AATF (Che-1) co-immunoprecipitation from human KMS-27 multiple myeloma cells

AATF, also called Che-1, is an RNA-binding protein that regulates transcription and takes part in ribosomal RNA maturation in the nucleolus. It is highly expressed in multiple myeloma, a cancer of antibody-producing plasma cells. Here AATF was immunoprecipitated from whole-cell extracts of the KMS-27 myeloma line, and the co-purifying proteins were compared with those pulled down by normal IgG.

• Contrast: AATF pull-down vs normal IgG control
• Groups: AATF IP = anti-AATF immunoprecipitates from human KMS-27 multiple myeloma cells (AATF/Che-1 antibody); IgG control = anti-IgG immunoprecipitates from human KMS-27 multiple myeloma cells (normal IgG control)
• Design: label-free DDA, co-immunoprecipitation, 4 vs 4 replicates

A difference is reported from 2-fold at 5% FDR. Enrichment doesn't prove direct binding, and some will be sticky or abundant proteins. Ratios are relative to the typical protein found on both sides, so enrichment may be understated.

Of 222 proteins tested, 94 were enriched.

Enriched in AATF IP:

| gene | protein id | name | factor | same direction in | q |
| --- | --- | --- | --- | --- | --- |
| CCT8 | P50990 | T-complex protein 1 subunit theta | 37× | 4/4 | 8e-07 |
| CCT3 | P49368 | T-complex protein 1 subunit gamma | 23× | 4/4 | 2e-06 |
| CCT6A | P40227 | T-complex protein 1 subunit zeta | 12× | 4/4 | 1e-06 |
| CCT7 | Q99832 | T-complex protein 1 subunit eta | 8.6× | 4/4 | 7e-06 |
| RPL7A | P62424 | Large ribosomal subunit protein eL8 | 4.8× | 4/4 | 1e-05 |
| YWHAE | P62258 | 14-3-3 protein epsilon | 4.7× | 4/4 | 0.0008 |
| RPL23A | P62750 | Large ribosomal subunit protein uL23 | 4.2× | 4/4 | 9e-07 |
| NCL | P19338 | Nucleolin | 4.2× | 4/4 | 3e-06 |
| RPL28 | P46779 | Large ribosomal subunit protein eL28 | 4× | 4/4 | 1e-06 |
| RPL8 | P62917 | Large ribosomal subunit protein uL2 | 3.9× | 4/4 | 7e-06 |
| RPL13A | P40429 | Large ribosomal subunit protein uL13 | 3.6× | 4/4 | 3e-06 |
| TCP1 | P17987 | T-complex protein 1 subunit alpha | 3.6× | 4/4 | 1e-06 |
| RPL6 | Q02878 | Large ribosomal subunit protein eL6 | 3.4× | 4/4 | 4e-05 |
| RPL4 | P36578 | Large ribosomal subunit protein uL4 | 3.4× | 4/4 | 1e-06 |
| RPS3A | P61247 | Small ribosomal subunit protein eS1 | 3.3× | 4/4 | 2e-05 |
| RPL27 | P61353 | Large ribosomal subunit protein eL27 | 3.2× | 4/4 | 1e-06 |
| DDX5 | P17844 | Probable ATP-dependent RNA helicase DDX5 | 3× | 4/4 | 1e-05 |
| RPL19 | P84098 | Large ribosomal subunit protein eL19 | 2.8× | 4/4 | 5e-05 |
| HNRNPK | P61978 | Heterogeneous nuclear ribonucleoprotein K | 2.8× | 4/4 | 0.007 |
| YBX1 | P67809 | Y-box-binding protein 1 | 2.6× | 4/4 | 3e-05 |
| RPLP0/RPLP0P6 | P05388 | Large ribosomal subunit protein uL10 | 2.6× | 4/4 | 3e-06 |
| RPS4X | P62701 | Small ribosomal subunit protein eS4, X isoform | 2.6× | 4/4 | 3e-06 |
| RPS14 | P62263 | Small ribosomal subunit protein uS11 | 2.6× | 4/4 | 3e-06 |
| RPL13 | P26373 | Large ribosomal subunit protein eL13 | 2.6× | 4/4 | 7e-06 |
| RPL18 | Q07020 | Large ribosomal subunit protein eL18 | 2.5× | 4/4 | 7e-05 |
| RPS9 | P46781 | Small ribosomal subunit protein uS4 | 2.2× | 4/4 | 4e-06 |
| DHX9 | Q08211 | ATP-dependent RNA helicase A | 2.2× | 4/4 | 0.002 |
| RPS2 | P15880 | Small ribosomal subunit protein uS5 | 2.2× | 4/4 | 5e-05 |
| RPL3 | P39023 | Large ribosomal subunit protein uL3 | 2.1× | 4/4 | 0.01 |
| RPL35A | P18077 | Large ribosomal subunit protein eL33 | 2.1× | 4/4 | 0.0003 |
| HNRNPC/HNRNPCL4/HNRNPCL1/… | P07910 | Heterogeneous nuclear ribonucleoproteins C1/C2 | 2× | 4/4 | 0.0004 |
| RPS8 | P62241 | Small ribosomal subunit protein eS8 | 2× | 4/4 | 3e-05 |
| YWHAZ | P63104 | 14-3-3 protein zeta/delta | 2× | 4/4 | 0.0008 |

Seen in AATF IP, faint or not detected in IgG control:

| gene | protein id | protein | replicates detected |
| --- | --- | --- | --- |
| AATF | Q9NY61 | Protein AATF | 4/4 |
| CCT2 | P78371 | T-complex protein 1 subunit beta | 4/4 |
| ASS1 | P00966 | Argininosuccinate synthase | 4/4 |
| CCT4 | P50991 | T-complex protein 1 subunit delta | 4/4 |
| NAT10 | Q9H0A0 | RNA cytidine acetyltransferase | 4/4 |
| CCT5 | P48643 | T-complex protein 1 subunit epsilon | 4/4 |
| ATG9A | Q7Z3C6 | Autophagy-related protein 9A | 4/4 |
| NGDN | Q8NEJ9 | Neuroguidin | 4/4 |
| NOL10 | Q9BSC4 | Nucleolar protein 10 | 4/4 |
| PDCL3 | Q9H2J4 | Phosducin-like protein 3 | 4/4 |
| WDR81 | Q562E7 | WD repeat-containing protein 81 | 4/4 |
| RPS13 | P62277 | Small ribosomal subunit protein uS15 | 4/4 |
| WDR91 | A4D1P6 | WD repeat-containing protein 91 | 4/4 |
| RPS11 | P62280 | Small ribosomal subunit protein uS17 | 4/4 |
| RPL11 | P62913 | Large ribosomal subunit protein uL5 | 4/4 |
| RPS26P11/RPS26 | Q5JNZ5 | Putative ribosomal protein eS26-like | 4/4 |
| RPS23 | P62266 | Small ribosomal subunit protein uS12 | 4/4 |
| RPL18A | Q02543 | Large ribosomal subunit protein eL20 | 4/4 |
| SRP14 | P37108 | Signal recognition particle 14 kDa protein | 4/4 |
| RPL30 | P62888 | Large ribosomal subunit protein eL30 | 4/4 |
| HNRNPM | P52272 | Heterogeneous nuclear ribonucleoprotein M | 4/4 |
| IMMT | Q16891 | MICOS complex subunit MIC60 | 4/4 |
| RPL5 | P46777 | Large ribosomal subunit protein uL18 | 4/4 |
| RBBP4 | Q09028 | Histone-binding protein RBBP4 | 4/4 |
| MAPRE1 | Q15691 | Microtubule-associated protein RP/EB family member 1 | 4/4 |
| MTA2 | O94776 | Metastasis-associated protein MTA2 | 4/4 |
| TECR | Q9NZ01 | Very-long-chain enoyl-CoA reductase | 4/4 |
| RPL23 | P62829 | Large ribosomal subunit protein uL14 | 4/4 |
| FHL1 | Q13642 | Four and a half LIM domains protein 1 | 4/4 |
| EIF2S3/EIF2S3B | P41091 | Eukaryotic translation initiation factor 2 subunit 3 | 4/4 |
| RPL14 | P50914 | Large ribosomal subunit protein eL14 | 4/4 |
| DBN1 | Q16643 | Drebrin | 4/4 |
| PCMT1 | P22061 | Protein-L-isoaspartate(D-aspartate) O-methyltransferase | 4/4 |
| RPL9 | P32969 | Large ribosomal subunit protein uL6 | 4/4 |
| RPS7 | P62081 | Small ribosomal subunit protein eS7 | 4/4 |
| DDX21 | Q9NR30 | Nucleolar RNA helicase 2 | 4/4 |
| TXNDC5 | Q8NBS9 | Thioredoxin domain-containing protein 5 | 4/4 |
| EDF1 | O60869 | Endothelial differentiation-related factor 1 | 4/4 |
| EEF2 | P13639 | Elongation factor 2 | 4/4 |
| DDX3X/DDX3Y | O00571 | ATP-dependent RNA helicase DDX3X | 4/4 |
| EPRS1 | P07814 | Bifunctional glutamate/proline--tRNA ligase | 4/4 |
| RPL10/RPL10L | P27635 | Large ribosomal subunit protein uL16 | 4/4 |
| RPL29 | P47914 | Large ribosomal subunit protein eL29 | 4/4 |
| RPN1 | P04843 | Dolichyl-diphosphooligosaccharide--protein glycosyltransferase subunit 1 | 4/4 |
| RPL32 | P62910 | Large ribosomal subunit protein eL32 | 4/4 |
| RPL21 | P46778 | Large ribosomal subunit protein eL21 | 4/4 |
| SNRNP70 | P08621 | U1 small nuclear ribonucleoprotein 70 kDa | 4/4 |
| SERBP1 | Q8NC51 | SERPINE1 mRNA-binding protein 1 | 4/4 |
| TBC1D1 | Q86TI0 | TBC1 domain family member 1 | 4/4 |
| PDIA6 | Q15084 | Protein disulfide-isomerase A6 | 4/4 |
| NME2/NME2P1 | P22392 | Nucleoside diphosphate kinase B | 4/4 |
| RCC2 | Q9P258 | Protein RCC2 | 4/4 |
| RPL38 | P63173 | Large ribosomal subunit protein eL38 | 4/4 |
| DLAT | P10515 | Dihydrolipoyllysine-residue acetyltransferase component of pyruvate dehydrogenase complex, mitochondrial | 4/4 |
| HDAC1 | Q13547 | Histone deacetylase 1 | 4/4 |
| HSD17B12 | Q53GQ0 | Very-long-chain 3-oxoacyl-CoA reductase | 4/4 |
| DDX47 | Q9H0S4 | Probable ATP-dependent RNA helicase DDX47 | 4/4 |
| CCNT1 | O60563 | Cyclin-T1 | 4/4 |
| PGK1 | P00558 | Phosphoglycerate kinase 1 | 4/4 |
| CAPZA2 | P47755 | F-actin-capping protein subunit alpha-2 | 4/4 |
| PCBP1 | Q15365 | Poly(rC)-binding protein 1 | 4/4 |

Proteins of both ribosomal subunits and the nucleolar rRNA-processing factors NAT10, NOL10 and neuroguidin (NGDN) are enriched with AATF, in line with its role in ribosome biogenesis. All eight subunits of the TRiC/CCT chaperonin and its cofactor PDCL3 are also enriched. This complex frequently co-purifies in immunoprecipitations, so it may be folding the bait or binding non-specifically rather than acting as a functional AATF partner.